**Arabidopsis thaliana Phosphoenolpyruvate carboxylase 3 (PPC3)**

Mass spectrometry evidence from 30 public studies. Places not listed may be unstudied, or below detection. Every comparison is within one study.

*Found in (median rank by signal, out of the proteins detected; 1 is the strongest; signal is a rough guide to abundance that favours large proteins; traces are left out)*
root: rank 130 of 5700 (6 studies, 24 to 240)
seedling (Arabidopsis thaliana with Actinacidiphila cocklensis): rank 300 of 2400 (1 study)
seedling (Arabidopsis thaliana with Actinacidiphila bryophytorum): rank 320 of 2400 (1 study)
mature pollen: rank 470 of 3700 (1 study)
shoot: rank 840 of 6000 (3 studies, 100 to 2000)
seedling: rank 900 of 4900 (12 studies, middle half 660 to 1200)
cultured cells: rank 920 of 3500 (1 study)
whole plant: rank 2600 of 4900 (3 studies, 1100 to 7000)
cell suspension culture: rank 3100 of 4800 (1 study)

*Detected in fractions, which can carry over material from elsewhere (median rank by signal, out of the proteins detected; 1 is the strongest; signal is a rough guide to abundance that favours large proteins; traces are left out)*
root, plasma membrane: rank 420 of 4800 (1 study)
inflorescence, nuclei-enriched extract: rank 510 of 3200 (1 study)
hypocotyl, cytosol: rank 430 of 1700 (1 study)

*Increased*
jasmonic acid vs control medium, in chromatin-enriched fraction of 5-day-old etiolated Arabidopsis thaliana al6 mutant seedling shoots: quantified only in al6 JA (n=3)
150 mM NaCl for 2 days vs untreated, in Col-0, in seedlings of Arabidopsis thaliana Col-0: 3× (n=3)
nitrogen starvation vs control with nitrogen, in Arabidopsis thaliana Col-0 plants: 1.9× (n=4)
carbon starvation vs control with carbon, in atg5 knockout, in Arabidopsis thaliana plants: 1.7× (n=4)
nitrogen starvation vs control with nitrogen, in atg5 knockout, in Arabidopsis thaliana plants: 1.8× (n=4)
nitrogen starvation vs control with nitrogen, in atg7 knockout, in Arabidopsis thaliana plants: 1.7× (n=4)
nitrogen starvation vs control with nitrogen, in atg8 nine-gene mutant, in Arabidopsis thaliana plants: 1.7× (n=4)

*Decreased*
phosphate vs phosphate-starved, in Arabidopsis thaliana suspension cell cultures: 2.3× (n=4)
phosphite vs phosphate-starved, in Arabidopsis thaliana suspension cell cultures: 1.6× (n=4)
48 h phosphate resupply vs continued phosphate starvation, in roots of Arabidopsis thaliana seedlings: 1.5× (n=4)
Cvi-0 vs Col-0, imbibed seeds, monosomal fraction, in seeds of Arabidopsis thaliana accession Cvi-0 vs seeds of Arabidopsis thaliana accession Col-0: 4.1× (n=3)
Cvi-0 vs Col-0, imbibed seeds, polysomal fraction, in seeds of Arabidopsis thaliana accession Cvi-0 vs seeds of Arabidopsis thaliana accession Col-0: 3.2× (n=3)
snap33-1 mutant vs wild type, in 12-day-old Arabidopsis thaliana seedlings: 1.7× (n=3)
var1-1 mutant vs wild type, under cold stress at 12 °C, in whole Arabidopsis thaliana plants: 17× (n=3)
48 h phosphate resupply vs continued phosphate starvation, in shoots of Arabidopsis thaliana seedlings: 1.6× (n=4)

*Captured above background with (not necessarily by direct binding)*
AP-3β-GFP pull-down vs GFP alone, in anti-GFP pull-downs from 7-day-old Arabidopsis thaliana seedlings expressing AP-3β-GFP vs anti-GFP pull-downs from 7-day-old Arabidopsis thaliana seedlings expressing GFP: 2.5× (n=2)

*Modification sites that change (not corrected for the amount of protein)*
S11 phosphorylation (Q84VW9): phosphate vs phosphate-starved, in Arabidopsis thaliana suspension cell cultures: 6.2× lower (n=4)